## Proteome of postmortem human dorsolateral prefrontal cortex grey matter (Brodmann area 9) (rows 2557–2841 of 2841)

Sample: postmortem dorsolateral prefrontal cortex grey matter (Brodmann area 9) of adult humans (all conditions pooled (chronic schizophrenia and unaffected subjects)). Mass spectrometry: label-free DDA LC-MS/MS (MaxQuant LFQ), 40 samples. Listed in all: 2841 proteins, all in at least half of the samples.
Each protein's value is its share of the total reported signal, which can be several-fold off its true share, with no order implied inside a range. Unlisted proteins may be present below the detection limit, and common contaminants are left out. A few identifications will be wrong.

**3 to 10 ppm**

| gene | protein |
| --- | --- |
| A1BG | Alpha-1B-glycoprotein |
| ACBD3 | Golgi resident protein GCP60 |
| ACSBG1 | Long-chain-fatty-acid--CoA ligase ACSBG1 |
| ACSF2 | Medium-chain acyl-CoA ligase ACSF2, mitochondrial |
| ADHFE1 | Hydroxyacid-oxoacid transhydrogenase, mitochondrial |
| AIDA | Axin interactor, dorsalization-associated protein |
| AMPD3 | AMP deaminase 3 |
| ANK1 | Ankyrin-1 |
| ANLN | Anillin |
| AP1S2 | AP complex subunit sigma |
| APC | Adenomatous polyposis coli protein |
| APOA4 | Apolipoprotein A-IV |
| APOC1 | Apolipoprotein C-I |
| APPL2 | DCC-interacting protein 13-beta |
| ARF6 | ADP-ribosylation factor 6 |
| ARFGEF3 | Brefeldin A-inhibited guanine nucleotide-exchange protein 3 |
| ARHGAP5 | Rho GTPase-activating protein 5 |
| ARL6IP1 | ADP-ribosylation factor-like protein 6-interacting protein 1 |
| ASPSCR1 | Tether containing UBX domain for GLUT4 |
| ATL2 | Atlastin-2 |
| ATP9A | Probable phospholipid-transporting ATPase IIA |
| B3GLCT | Beta-1,3-glucosyltransferase |
| BAALC | Brain and acute leukemia cytoplasmic protein |
| BRSK2 | Serine/threonine-protein kinase BRSK2 |
| CACNG8 | Voltage-dependent calcium channel gamma-8 subunit |
| CAMK1 | Calcium/calmodulin-dependent protein kinase type 1 |
| CAV1 | Caveolin-1 |
| CBL | E3 ubiquitin-protein ligase CBL |
| CC2D1A | Coiled-coil and C2 domain-containing protein 1A |
| CCDC88A | Girdin |
| CCNY | Cyclin-Y |
| CD55 | Complement decay-accelerating factor |
| CDH11 | Cadherin-11 |
| CDKL5 | Cyclin-dependent kinase-like 5 |
| CELF1 | CUGBP Elav-like family member 1 |
| CHID1 | Chitinase domain-containing protein 1 |
| CHMP2B | Charged multivesicular body protein 2b |
| CLCC1 | Chloride channel CLIC-like protein 1 |
| CLEC3B | Tetranectin |
| CNDP1 | Beta-Ala-His dipeptidase |
| COMMD10 | COMM domain-containing protein 10 |
| COQ5 | 2-methoxy-6-polyprenyl-1,4-benzoquinol methylase, mitochondrial |
| CPOX | Oxygen-dependent coproporphyrinogen-III oxidase, mitochondrial |
| CPQ | Carboxypeptidase Q |
| CSK | Tyrosine-protein kinase CSK |
| CTPS2 | CTP synthase 2 |
| CTSA | Lysosomal protective protein |
| CTSH | Pro-cathepsin H |
| CYBRD1 | Plasma membrane ascorbate-dependent reductase CYBRD1 |
| CYGB | Cytoglobin |
| D2HGDH | D-2-hydroxyglutarate dehydrogenase, mitochondrial |
| DAAM1 | Disheveled-associated activator of morphogenesis 1 |
| DCAF7 | DDB1- and CUL4-associated factor 7 |
| DDX42 | ATP-dependent RNA helicase DDX42 |
| DIAPH1 | Protein diaphanous homolog 1 |
| DLGAP1 | Disks large-associated protein 1 |
| DLGAP4 | DLG associated protein 4 |
| DNAJA3 | DnaJ homolog subfamily A member 3, mitochondrial |
| DNAJB14 | DnaJ homolog subfamily B member 14 |
| DNAJC11 | DnaJ homolog subfamily C member 11 |
| DNAJC12 | DnaJ homolog subfamily C member 12 |
| DPP7 | Dipeptidyl peptidase 2 |
| DRG1 | Developmentally-regulated GTP-binding protein 1 |
| EFHD1 | EF-hand domain-containing protein D1 |
| EFNB2 | Ephrin-B2 |
| EHBP1 | EH domain-binding protein 1 |
| EIF2AK2 | Interferon-induced, double-stranded RNA-activated protein kinase |
| EIF2B2 | Translation initiation factor eIF2B subunit beta |
| EIF2B4 | Translation initiation factor eIF2B subunit delta |
| EXOC8 | Exocyst complex component 8 |
| F2 | Prothrombin |
| FABP6 | Gastrotropin |
| FAM114A2 | Protein FAM114A2 |
| FAM171B | Protein FAM171B |
| FAM234B | Protein FAM234B |
| FGF12 | Fibroblast growth factor 12 |
| FKBP15 | FK506-binding protein 15 |
| FYN | Tyrosine-protein kinase Fyn |
| GFRA2 | GDNF family receptor alpha-2 |
| GMDS | GDP-mannose 4,6 dehydratase |
| GNG10 | Guanine nucleotide-binding protein G(I)/G(S)/G(O) subunit gamma-10 |
| GPRIN3 | G protein-regulated inducer of neurite outgrowth 3 |
| HACD3 | Very-long-chain (3R)-3-hydroxyacyl-CoA dehydratase 3 |
| HID1 | Protein HID1 |
| HIP1R | Huntingtin-interacting protein 1-related protein |
| HMGA1 | High mobility group protein HMG-I/HMG-Y |
| HMGN3 | High mobility group nucleosome-binding domain-containing protein 3 |
| HRG | Histidine-rich glycoprotein |
| HSCB | Iron-sulfur cluster co-chaperone protein HscB |
| HSPE1-MOB4 | 10 kDa heat shock protein, mitochondrial |
| HTATSF1 | 17S U2 SnRNP complex component HTATSF1 |
| HYPK | Huntingtin-interacting protein K |
| IDE | Insulin-degrading enzyme |
| IGHV3-15 | Immunoglobulin heavy variable 3-15 |
| ILVBL | 2-hydroxyacyl-CoA lyase 2 |
| IPO9 | Importin-9 |
| ITSN2 | Intersectin-2 |
| KATNAL1 | Katanin p60 ATPase-containing subunit A-like 1 |
| KIAA1217 | Sickle tail protein homolog |
| KIFAP3 | Kinesin-associated protein 3 |
| KIFBP | KIF-binding protein |
| LACTB2 | Endoribonuclease LACTB2 |
| LAMP5 | Lysosome-associated membrane glycoprotein 5 |
| LAMTOR2 | Ragulator complex protein LAMTOR2 |
| LIMA1 | LIM domain and actin-binding protein 1 |
| LMCD1 | LIM and cysteine-rich domains protein 1 |
| LRG1 | Leucine-rich alpha-2-glycoprotein |
| LSM1 | U6 snRNA-associated Sm-like protein LSm1 |
| LSM14B | Protein LSM14 homolog B |
| MAP2K6 | Dual specificity mitogen-activated protein kinase kinase 6 |
| MAVS | Mitochondrial antiviral-signaling protein |
| MEAK7 | MTOR-associated protein MEAK7 |
| METTL26 | Methyltransferase-like 26 |
| MOCS2 | Molybdopterin synthase catalytic subunit |
| MRPL32 | Large ribosomal subunit protein bL32m |
| MRPS27 | Small ribosomal subunit protein mS27 |
| MRPS35 | Small ribosomal subunit protein mS35 |
| MSRB2 | Methionine-R-sulfoxide reductase B2, mitochondrial |
| MTFR1L | Mitochondrial fission regulator 1-like |
| NAA50 | N-alpha-acetyltransferase 50 |
| NAT8L | N-acetylaspartate synthetase |
| NDUFB1 | NADH dehydrogenase [ubiquinone] 1 beta subcomplex subunit 1 |
| NMT2 | Glycylpeptide N-tetradecanoyltransferase 2 |
| NOP58 | Nucleolar protein 58 |
| NOS1 | Nitric oxide synthase 1 |
| NPEPL1 | Probable aminopeptidase NPEPL1 |
| NUP62 | Nuclear pore glycoprotein p62 |
| OGFR | Opioid growth factor receptor |
| OLFM3 | Noelin-3 |
| OSGEP | tRNA N6-adenosine threonylcarbamoyltransferase |
| PAG1 | Phosphoprotein associated with glycosphingolipid-enriched microdomains 1 |
| PAM16 | Mitochondrial import inner membrane translocase subunit TIM16 |
| PCBD2 | Pterin-4-alpha-carbinolamine dehydratase 2 |
| PCNA | Proliferating cell nuclear antigen |
| PDE12 | 2',5'-phosphodiesterase 12 |
| PDE1C | Dual specificity calcium/calmodulin-dependent 3',5'-cyclic nucleotide phosphodiesterase 1C |
| PDLIM7 | PDZ and LIM domain protein 7 |
| PHACTR1 | Phosphatase and actin regulator 1 |
| PHACTR3 | Phosphatase and actin regulator 3 |
| PHAF1 | Phagosome assembly factor 1 |
| PIK3C3 | Phosphatidylinositol 3-kinase catalytic subunit type 3 |
| PIN4 | Peptidyl-prolyl cis-trans isomerase NIMA-interacting 4 |
| PLPPR4 | Phospholipid phosphatase-related protein type 4 |
| PLXNB2 | Plexin-B2 |
| PPCS | Phosphopantothenate--cysteine ligase |
| PQBP1 | Polyglutamine-binding protein 1 |
| PRKAA1/PRKAA2 | 5'-AMP-activated protein kinase catalytic subunit alpha-1 |
| PSPH | Phosphoserine phosphatase |
| PXK | PX domain-containing protein kinase-like protein |
| PXN | Paxillin |
| RAB23 | Ras-related protein Rab-23 |
| RAC3 | Ras-related C3 botulinum toxin substrate 3 |
| RANBP2 | E3 SUMO-protein ligase RanBP2 |
| RAPH1 | Ras-associated and pleckstrin homology domains-containing protein 1 |
| RBM17 | Splicing factor 45 |
| RBP7 | Retinoid-binding protein 7 |
| RDH13 | Retinol dehydrogenase 13 |
| RFK | Riboflavin kinase |
| RNF214 | RING finger protein 214 |
| RPL37A | Large ribosomal subunit protein eL43 |
| RRM2B | Ribonucleoside-diphosphate reductase subunit M2 B |
| S100A9 | Protein S100-A9 |
| SAMM50 | Sorting and assembly machinery component 50 homolog |
| SCYL2 | SCY1-like protein 2 |
| SDSL | Serine dehydratase-like |
| SLC16A1 | Monocarboxylate transporter 1 |
| SLC44A1 | Choline transporter-like protein 1 |
| SLIRP | SRA stem-loop-interacting RNA-binding protein, mitochondrial |
| SLMAP | Sarcolemmal membrane-associated protein |
| SLTM | SAFB-like transcription modulator |
| SMC1A | Structural maintenance of chromosomes protein 1A |
| SMC3 | Structural maintenance of chromosomes protein 3 |
| SNAP29 | Synaptosomal-associated protein 29 |
| SNRNP200 | U5 small nuclear ribonucleoprotein 200 kDa helicase |
| SNTB1 | Beta-1-syntrophin |
| SNX27 | Sorting nexin-27 |
| SPARC | SPARC |
| SPATS2L | SPATS2-like protein |
| SPOCK1 | Testican-1 |
| SRA1 | Steroid receptor RNA activator 1 |
| SULT1A1/SULT1A2/SULT1A4/… | Sulfotransferase 1A1 |
| SUPT16H | FACT complex subunit SPT16 |
| SYNM | Synemin |
| SYNPO2 | Synaptopodin-2 |
| TARS3 | Threonine--tRNA ligase 2, cytoplasmic |
| TCEAL2 | Transcription elongation factor A protein-like 2 |
| TCEAL4 | Transcription elongation factor A protein-like 4 |
| TESC | Calcineurin B homologous protein 3 |
| TGFB1I1 | Transforming growth factor beta-1-induced transcript 1 protein |
| TIMP2 | Metalloproteinase inhibitor 2 |
| TMED10 | Transmembrane emp24 domain-containing protein 10 |
| TMED8 | Protein TMED8 |
| TMEM35A | Novel acetylcholine receptor chaperone |
| TMX1 | Thioredoxin-related transmembrane protein 1 |
| TRIO | Triple functional domain protein |
| TRIR | Telomerase RNA component interacting RNase |
| TSG101 | Tumor susceptibility gene 101 protein |
| TXLNA | Alpha-taxilin |
| TXNDC9 | Thioredoxin domain-containing protein 9 |
| TXNL4A | Thioredoxin-like protein 4A |
| UAP1 | UDP-N-acetylhexosamine pyrophosphorylase |
| UBAC1 | Ubiquitin-associated domain-containing protein 1 |
| UBLCP1 | Ubiquitin-like domain-containing CTD phosphatase 1 |
| USP46 | Ubiquitin carboxyl-terminal hydrolase 46 |
| VASP | Vasodilator-stimulated phosphoprotein |
| VPS13C | Intermembrane lipid transfer protein VPS13C |
| VPS33B | Vacuolar protein sorting-associated protein 33B |
| WBP11 | WW domain-binding protein 11 |
| WIPI2 | WD repeat domain phosphoinositide-interacting protein 2 |
| ZC3H15 | Zinc finger CCCH domain-containing protein 15 |
| ZFAND5 | AN1-type zinc finger protein 5 |
| ZZEF1 | Zinc finger ZZ-type and EF-hand domain-containing protein 1 |

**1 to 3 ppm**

| gene name | protein name |
| --- | --- |
| ACAP2 | Arf-GAP with coiled-coil, ANK repeat and PH domain-containing protein 2 |
| ADAM9 | Disintegrin and metalloproteinase domain-containing protein 9 |
| ARHGEF11 | Rho guanine nucleotide exchange factor 11 |
| ARL2 | ADP-ribosylation factor-like protein 2 |
| ARMC8 | Armadillo repeat-containing protein 8 |
| BPNT2 | Golgi-resident adenosine 3',5'-bisphosphate 3'-phosphatase |
| BRAF | Serine/threonine-protein kinase B-raf |
| BTD | Biotinidase |
| C2CD2L | Phospholipid transfer protein C2CD2L |
| CACNB3 | Voltage-dependent L-type calcium channel subunit beta-3 |
| CAPN5 | Calpain-5 |
| CCDC50 | Coiled-coil domain-containing protein 50 |
| CHD4 | Chromodomain-helicase-DNA-binding protein 4 |
| CPNE7 | Copine-7 |
| CSNK1D/CSNK1E | Casein kinase I isoform delta |
| CTTNBP2 | Cortactin-binding protein 2 |
| CYB5A | Cytochrome b5 |
| DERA | Deoxyribose-phosphate aldolase |
| DES | Desmin |
| DIS3L2 | DIS3-like exonuclease 2 |
| EHD4 | EH domain-containing protein 4 |
| FERRY3 | Ferry endosomal RAB5 effector complex subunit 3 |
| GABRB2/GABRB1 | Gamma-aminobutyric acid receptor subunit beta-2 |
| GABRG2 | Gamma-aminobutyric acid receptor subunit gamma-2 |
| GAPVD1 | GTPase-activating protein and VPS9 domain-containing protein 1 |
| GID8 | Glucose-induced degradation protein 8 homolog |
| GK | Glycerol kinase |
| GSDME | Gasdermin-E |
| ILKAP | Integrin-linked kinase-associated serine/threonine phosphatase 2C |
| IP6K1 | Inositol hexakisphosphate kinase 1 |
| IQSEC2 | IQ motif and SEC7 domain-containing protein 2 |
| ITGA6 | Integrin alpha-6 |
| ITGB2 | Integrin beta-2 |
| JAM3 | Junctional adhesion molecule C |
| L3HYPDH | Trans-3-hydroxy-L-proline dehydratase |
| LIPA | Lysosomal acid lipase/cholesteryl ester hydrolase |
| MAP9 | Microtubule-associated protein 9 |
| MLIP | Muscular LMNA-interacting protein |
| MOXD1 | DBH-like monooxygenase protein 1 |
| MRPL47 | Large ribosomal subunit protein uL29m |
| MTARC1 | Mitochondrial amidoxime-reducing component 1 |
| NES | Nestin |
| PACS2 | Phosphofurin acidic cluster sorting protein 2 |
| PALLD | Palladin |
| PBLD | Phenazine biosynthesis-like domain-containing protein |
| PDPR | Pyruvate dehydrogenase phosphatase regulatory subunit, mitochondrial |
| PPP3CC | Serine/threonine-protein phosphatase 2B catalytic subunit gamma isoform |
| PRTFDC1 | Phosphoribosyltransferase domain-containing protein 1 |
| PSMD5 | 26S proteasome non-ATPase regulatory subunit 5 |
| PSME3 | Proteasome activator complex subunit 3 |
| RAB15 | Ras-related protein Rab-15 |
| RAPGEF4 | Rap guanine nucleotide exchange factor 4 |
| RGS10 | Regulator of G-protein signaling 10 |
| RGS17 | Regulator of G-protein signaling 17 |
| RGS7BP | Regulator of G-protein signaling 7-binding protein |
| RIMOC1 | RAB7A-interacting MON1-CCZ1 complex subunit 1 |
| RP2 | Protein XRP2 |
| RSL1D1 | Ribosomal L1 domain-containing protein 1 |
| RSRC2 | Arginine/serine-rich coiled-coil protein 2 |
| S100A8 | Protein S100-A8 |
| SNAP23 | Synaptosomal-associated protein |
| SQOR | Sulfide:quinone oxidoreductase, mitochondrial |
| TAX1BP1 | Tax1-binding protein 1 |
| TK2 | Thymidine kinase 2, mitochondrial |
| TOR1AIP1 | Torsin-1A-interacting protein 1 |
| TRMT10C | tRNA methyltransferase 10 homolog C |
| UROD | Uroporphyrinogen decarboxylase |
| VCPIP1 | Deubiquitinating protein VCPIP1 |
| VIPAS39 | Spermatogenesis-defective protein 39 homolog |
| WASHC4 | WASH complex subunit 4 |
| WDR77 | Methylosome protein WDR77 |
| ZYG11B | Protein zyg-11 homolog B |

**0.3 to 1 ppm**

| symbol | protein name |
| --- | --- |
| DOCK1 | Dedicator of cytokinesis protein 1 |